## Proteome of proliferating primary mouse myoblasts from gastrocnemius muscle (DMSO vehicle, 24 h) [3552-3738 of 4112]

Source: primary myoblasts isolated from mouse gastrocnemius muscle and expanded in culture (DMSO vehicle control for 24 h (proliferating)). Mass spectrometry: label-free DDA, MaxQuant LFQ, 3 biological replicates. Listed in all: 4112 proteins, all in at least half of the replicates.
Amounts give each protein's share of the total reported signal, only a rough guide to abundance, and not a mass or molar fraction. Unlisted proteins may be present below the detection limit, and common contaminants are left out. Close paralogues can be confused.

Docking protein 1 (Dok1): 5.7 ppm; Immediate early response 3-interacting protein 1 (Ier3ip1): 5.7 ppm; GrpE protein homolog 2, mitochondrial (Grpel2): 5.7 ppm; Cytotoxic granule associated RNA binding protein TIA1 (Tia1): 5.7 ppm; BET1 homolog (Bet1): 5.6 ppm; Heat shock factor-binding protein 1 (Hsbp1): 5.6 ppm; Serine/threonine-protein phosphatase 2A catalytic subunit beta isoform (Ppp2cb): 5.6 ppm; ATP-binding cassette sub-family F member 3 (Abcf3): 5.6 ppm, seen in 2 of 3; Epithelial discoidin domain-containing receptor 1 (Ddr1): 5.6 ppm; Inactive hydroxysteroid dehydrogenase-like protein 1 (Hsdl1): 5.6 ppm; Vesicle-associated membrane protein 4 (Vamp4): 5.6 ppm; E3 ubiquitin ligase Rnf121 (Rnf121): 5.6 ppm; Soluble scavenger receptor cysteine-rich domain-containing protein SSC5D (Ssc5d): 5.6 ppm.
3-oxoacyl-[acyl-carrier-protein] synthase, mitochondrial (Oxsm): 5.6 ppm; Protein SDA1 homolog (Sdad1): 5.6 ppm; L-2-hydroxyglutarate dehydrogenase, mitochondrial (L2hgdh): 5.5 ppm; Mediator of RNA polymerase II transcription subunit 27 (Med27): 5.5 ppm; 1,4-alpha-glucan-branching enzyme (Gbe1): 5.5 ppm, seen in 2 of 3; GTP-binding protein 10 (Gtpbp10): 5.5 ppm; Unconventional myosin-X (Myo10): 5.5 ppm; Interferon-inducible double-stranded RNA-dependent protein kinase activator A (Prkra): 5.5 ppm; Dihydropteridine reductase (Qdpr): 5.5 ppm; E3 ubiquitin-protein ligase TRIM32 (Trim32): 5.5 ppm; Syntaxin-16 (Stx16): 5.5 ppm; Mitochondrial ribosome-associated GTPase 1 (Mtg1): 5.5 ppm; Translation factor Guf1, mitochondrial (Guf1): 5.5 ppm.
Cyclin-dependent kinase 4 inhibitor B (Cdkn2b): 5.5 ppm; Serine/threonine-protein kinase MARK2 (Mark2): 5.4 ppm, seen in 2 of 3; Probable cysteine--tRNA ligase, mitochondrial (Cars2): 5.4 ppm; (E3-independent) E2 ubiquitin-conjugating enzyme UBE2O (Ube2o): 5.4 ppm, seen in 2 of 3; Maspardin (Spg21): 5.4 ppm; NADH-ubiquinone oxidoreductase chain 1 (Mtnd1): 5.4 ppm; Nephronectin (Npnt): 5.4 ppm, seen in 2 of 3; Methyl-CpG-binding domain protein 2 (Mbd2): 5.4 ppm; Tight junction protein 2 (Tjp2): 5.4 ppm; Mediator of RNA polymerase II transcription subunit 16 (Med16): 5.4 ppm; TM2 domain-containing protein 2 (Tm2d2): 5.4 ppm; Sorting nexin-18 (Snx18): 5.4 ppm; ERBB receptor feedback inhibitor 1 (Errfi1): 5.4 ppm, seen in 2 of 3.
Presenilin-2 (Psen2/Psen1): 5.3 ppm, seen in 2 of 3; Protein enabled homolog (Enah): 5.3 ppm; EGF domain-specific O-linked N-acetylglucosamine transferase (Eogt): 5.3 ppm; Thioredoxin domain-containing protein 15 (Txndc15): 5.3 ppm; E3 ubiquitin-protein ligase RNF213 (Rnf213): 5.3 ppm; RISC-loading complex subunit TARBP2 (Tarbp2): 5.3 ppm; Dehydrogenase/reductase SDR family member 7 (Dhrs7): 5.3 ppm; E3 ubiquitin-protein ligase KCMF1 (Kcmf1): 5.3 ppm; Transcription factor Sp1 (Sp1): 5.3 ppm, seen in 2 of 3; Protein C-mannosyl-transferase DPY19L3 (Dpy19l3): 5.3 ppm; Mediator of RNA polymerase II transcription subunit 22 (Med22): 5.2 ppm; UDP-glucose 4-epimerase (Gale): 5.2 ppm; Histone-lysine N-methyltransferase Smyd1 (Smyd1): 5.2 ppm, seen in 2 of 3.
Thioredoxin domain-containing protein 9 (Txndc9): 5.2 ppm; Sodium/hydrogen exchanger 9 (Slc9a9): 5.2 ppm; Estradiol 17-beta-dehydrogenase 11 (Hsd17b11): 5.2 ppm; 60S ribosomal export protein NMD3 (Nmd3): 5.2 ppm; Elongator complex protein 2 (Elp2): 5.2 ppm; General transcription factor IIE subunit 2 (Gtf2e2): 5.2 ppm; Peptide deformylase, mitochondrial (Pdf): 5.1 ppm; WASH complex subunit 2 (Washc2): 5.1 ppm; Phosphopentomutase (Pgm2): 5.1 ppm, seen in 2 of 3; Embigin (Emb): 5.1 ppm; Abl interactor 1 (Abi1): 5.1 ppm; Caspase recruitment domain-containing protein 19 (Card19): 5.1 ppm; Prolyl 3-hydroxylase 3 (P3h3): 5.1 ppm.
Kelch-like protein 31 (Klhl31): 5 ppm; Caveolin-2 (Cav2): 5 ppm; UDP-N-acetylhexosamine pyrophosphorylase-like protein 1 (Uap1l1): 5 ppm; Probable ribosome biogenesis protein RLP24 (Rsl24d1): 5 ppm; Selenide, water dikinase 1 (Sephs1): 5 ppm, seen in 2 of 3; Amidophosphoribosyltransferase (Ppat): 5 ppm; TGF-beta receptor type-1 (Tgfbr1): 5 ppm, seen in 2 of 3; Histone deacetylase complex subunit SAP30 (Sap30): 5 ppm; Broad substrate specificity ATP-binding cassette transporter ABCG2 (Abcg2): 5 ppm; Solute carrier family 15 member 4 (Slc15a4): 5 ppm; Selenoprotein N (Selenon): 5 ppm; Prenylated Rab acceptor protein 1 (Rabac1): 5 ppm; [Pyruvate dehydrogenase [acetyl-transferring]]-phosphatase 2, mitochondrial (Pdp2): 5 ppm.
E1A-binding protein p400 (Ep400): 5 ppm; Regulator of microtubule dynamics protein 3 (Rmdn3): 4.9 ppm; Dynactin subunit 3 (Dctn3): 4.9 ppm; Thymidylate synthase (Tyms): 4.9 ppm; Eukaryotic translation initiation factor 1A (Eif1a): 4.9 ppm; Receptor expression-enhancing protein 1 (Reep1): 4.9 ppm, seen in 2 of 3; Homeobox protein SIX4 (Six4): 4.9 ppm; Bcl-2-like protein 1 (Bcl2l1): 4.9 ppm; Coatomer subunit gamma-2 (Copg2): 4.9 ppm; Mitochondrial pyruvate carrier 2 (Mpc2): 4.8 ppm; Zinc finger and BTB domain containing 21 (Zbtb21): 4.8 ppm, seen in 2 of 3; Glycogen phosphorylase, brain form (Pygb): 4.8 ppm; Prefoldin subunit 4 (Pfdn4): 4.8 ppm.
Complement component receptor 1-like protein (Cr1l): 4.8 ppm; Kelch-like protein 40 (Klhl40): 4.8 ppm, seen in 2 of 3; Inner centromere protein (Incenp): 4.8 ppm; Argininosuccinate lyase (Asl): 4.8 ppm; Glutamyl-tRNA(Gln) amidotransferase subunit A, mitochondrial (Qrsl1): 4.8 ppm; Cytosolic 5'-nucleotidase 3A (Nt5c3a): 4.8 ppm; Cytochrome c oxidase assembly protein COX16 homolog, mitochondrial (Cox16): 4.8 ppm, seen in 2 of 3; Serine/threonine-protein kinase MRCK alpha (Cdc42bpa): 4.7 ppm; Furin (Furin): 4.7 ppm, seen in 2 of 3; Calcium-binding and coiled-coil domain-containing protein 1 (Calcoco1): 4.7 ppm; Thioredoxin-like protein 4A (Txnl4a): 4.7 ppm; Exocyst complex component 4 (Exoc4): 4.7 ppm, seen in 2 of 3; Carboxypeptidase D (Cpd): 4.7 ppm, seen in 2 of 3.
Cohesin subunit SA-1 (Stag1): 4.7 ppm, seen in 2 of 3; ADP-ribose glycohydrolase MACROD1 (Macrod1): 4.7 ppm; Phosphatidylserine decarboxylase proenzyme, mitochondrial (Pisd): 4.7 ppm; CST complex subunit STN1 (Stn1): 4.7 ppm, seen in 2 of 3; Cyclin-H (Ccnh): 4.7 ppm; Neutral amino acid transporter A (Slc1a4): 4.7 ppm; Rhomboid-related protein 4 (Rhbdd1): 4.7 ppm; Glucose-6-phosphatase 3 (G6pc3): 4.7 ppm; TraB domain-containing protein (Trabd): 4.7 ppm; Palmitoyltransferase ZDHHC20 (Zdhhc20): 4.7 ppm; Metalloreductase STEAP2 (Steap2): 4.6 ppm; Tetratricopeptide repeat protein 1 (Ttc1): 4.6 ppm; DNA-directed RNA polymerase I subunit RPA43 (Polr1f): 4.6 ppm.
GTP-binding protein Rheb (Rheb): 4.6 ppm, seen in 2 of 3; Glypican-6 (Gpc6): 4.6 ppm; Ubiquitin-conjugating enzyme E2 Z (Ube2z): 4.6 ppm; Pleckstrin homology-like domain family B member 1 (Phldb1): 4.6 ppm; Cyclin-dependent kinase 7 (Cdk7): 4.6 ppm; ADP-ribose pyrophosphatase, mitochondrial (Nudt9): 4.6 ppm; Chromatin assembly factor 1 subunit A (Chaf1a): 4.6 ppm, seen in 2 of 3; RING finger protein 11 (Rnf11): 4.6 ppm; Rho-related GTP-binding protein RhoD (Rhod): 4.6 ppm; Ribosomal RNA processing protein 36 homolog (Rrp36): 4.6 ppm; GPI-anchor transamidase component PIGU (Pigu): 4.6 ppm; Golgin subfamily A member 7 (Golga7): 4.6 ppm; Mapk-regulated corepressor-interacting protein 1 (Mcrip1): 4.6 ppm.
Lysosomal phospholipase A and acyltransferase (Pla2g15): 4.6 ppm; Serine hydrolase-like protein (Serhl): 4.5 ppm; Alpha-adducin (Add1): 4.5 ppm; Anillin (Anln): 4.5 ppm; U6 snRNA-associated Sm-like protein LSm7 (Lsm7): 4.5 ppm; Eukaryotic translation initiation factor 4 gamma 3 (Eif4g3): 4.5 ppm; Nuclear factor NF-kappa-B p100 subunit (Nfkb2): 4.5 ppm; DNA mismatch repair protein Msh6 (Msh6): 4.5 ppm; Golgin subfamily A member 4 (Golga4): 4.5 ppm, seen in 2 of 3; Plasminogen receptor (KT) (Plgrkt): 4.5 ppm, seen in 2 of 3; Mediator of RNA polymerase II transcription subunit 20 (Med20): 4.5 ppm; Mitochondrial potassium channel ATP-binding subunit (Abcb8): 4.5 ppm; Quinone oxidoreductase (Cryz): 4.4 ppm.
COMM domain-containing protein 2 (Commd2): 4.4 ppm; Ubiquitin-conjugating enzyme E2 A (Ube2a): 4.4 ppm; Alpha-1,3-mannosyl-glycoprotein 4-beta-N-acetylglucosaminyltransferase B (Mgat4b): 4.4 ppm; Focal adhesion kinase 1 (Ptk2): 4.4 ppm, seen in 2 of 3; Haloacid dehalogenase-like hydrolase domain-containing protein 3 (Hdhd3): 4.4 ppm; General transcription factor IIE subunit 1 (Gtf2e1): 4.4 ppm; Mediator of RNA polymerase II transcription subunit 17 (Med17): 4.4 ppm; Armadillo repeat-containing protein 8 (Armc8): 4.4 ppm; 28S rRNA (cytosine-C(5))-methyltransferase (Nsun5): 4.4 ppm; Protein CREG1 (Creg1): 4.4 ppm; Retinol dehydrogenase 14 (Rdh14): 4.4 ppm; Syntaxin-17 (Stx17): 4.3 ppm; tRNA (adenine(58)-N(1))-methyltransferase catalytic subunit TRMT61A (Trmt61a): 4.3 ppm.
Protein THEM6 (Them6): 4.3 ppm; Glutamyl-tRNA(Gln) amidotransferase subunit C, mitochondrial (Gatc): 4.3 ppm; Ubiquitin-fold modifier-conjugating enzyme 1 (Ufc1): 4.3 ppm; Kelch domain-containing protein 2 (Klhdc2): 4.3 ppm; Cell adhesion molecule 1 (Cadm1): 4.3 ppm, seen in 2 of 3; DNA topoisomerase 3-beta-1 (Top3b): 4.3 ppm; Nuclear speckle splicing regulatory protein 1 (Nsrp1): 4.3 ppm, seen in 2 of 3; Protein max (Max): 4.3 ppm; Transmembrane protein 254 (Tmem254): 4.3 ppm, seen in 2 of 3; Lymphocyte-specific protein 1 (Lsp1): 4.2 ppm; TAF5-like RNA polymerase II p300/CBP-associated factor-associated factor 65 kDa subunit 5L (Taf5l): 4.2 ppm; SHC-transforming protein 1 (Shc1): 4.2 ppm; Neuronal calcium sensor 1 (Ncs1): 4.2 ppm.
Paired mesoderm homeobox protein 1 (Prrx1): 4.2 ppm; Bifunctional arginine demethylase and lysyl-hydroxylase JMJD6 (Jmjd6): 4.2 ppm; Transcription elongation factor SPT4-B (Supt4h1b/Supt4h1a): 4.2 ppm, seen in 2 of 3; Beta-1-syntrophin (Sntb1): 4.2 ppm; Leucine-rich repeat flightless-interacting protein 2 (Lrrfip2): 4.2 ppm; Metal transporter CNNM4 (Cnnm4): 4.2 ppm; Phosphatase and actin regulator 4 (Phactr4): 4.2 ppm; Selenoprotein H (Selenoh): 4.2 ppm; FAD-dependent oxidoreductase domain-containing protein 1 (Foxred1): 4.2 ppm, seen in 2 of 3; Rho GTPase-activating protein 17 (Arhgap17): 4.2 ppm; Arginine/serine-rich coiled-coil protein 2 (Rsrc2): 4.1 ppm; Integrator complex subunit 8 (Ints8): 4.1 ppm; X-ray repair cross-complementing protein 5 (Xrcc5): 4.1 ppm, seen in 2 of 3.
BAR/IMD domain-containing adapter protein 2-like 1 (Baiap2l1): 4.1 ppm; Cysteine and glycine-rich protein 3 (Csrp3): 4.1 ppm, seen in 2 of 3; Sodium-dependent phosphate transporter 1 (Slc20a1): 4.1 ppm; Diphosphoinositol polyphosphate phosphohydrolase 1 (Nudt3): 4.1 ppm, seen in 2 of 3; Inositol 1,4,5-trisphosphate receptor-interacting protein (Itprip): 4.1 ppm.